Proteins co-immunoprecipitated with YFP-tagged tepsin (TgTEP) from Toxoplasma gondii tachyzoites

Tepsin is an accessory protein of adaptor protein complex 4 (AP4), which sorts cargo at the trans-Golgi. In Toxoplasma gondii, TgTEP is needed to move material from the trans-Golgi to the plant-like vacuole. TgTEP was tagged with YFP in RH tachyzoites and pulled down with anti-GFP antibodies on protein G beads. The comparison is against beads incubated with lysate but no antibody.

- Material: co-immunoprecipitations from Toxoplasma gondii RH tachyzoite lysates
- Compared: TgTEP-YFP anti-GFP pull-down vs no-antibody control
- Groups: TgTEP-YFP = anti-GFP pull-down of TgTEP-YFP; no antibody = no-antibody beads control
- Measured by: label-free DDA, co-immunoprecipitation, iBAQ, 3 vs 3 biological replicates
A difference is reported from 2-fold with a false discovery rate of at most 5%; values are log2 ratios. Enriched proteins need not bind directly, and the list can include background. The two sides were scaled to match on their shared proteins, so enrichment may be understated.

Of 461 proteins compared, 5 were enriched.

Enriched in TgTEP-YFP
- ENTH domain-containing protein (TGME49_301410) [A0A125YS91]  +8.1, 3/3 agree, q=0.0007
- HEAT repeat-containing protein (TGME49_266280) [S8G7F9]  +5.3, 3/3 agree, q=0.007
- Clathrin heavy chain (TGME49_290950) [S8G8J0]  +4.9, 3/3 agree, q=0.03
- Transmembrane protein (TGME49_230705) [S8F009]  +4.0, 3/3 agree, q=0.007
- Clathrin light chain (TGME49_213030) [A0A125YZ92]  +3.8, 3/3 agree, q=0.007

Clathrin heavy and light chains co-purify with TgTEP, which fits the view that the Toxoplasma AP4 pathway uses a clathrin coat, as in plants and unlike in animals. A HEAT-repeat protein, the kind of domain found in large adaptor subunits, is also strongly enriched.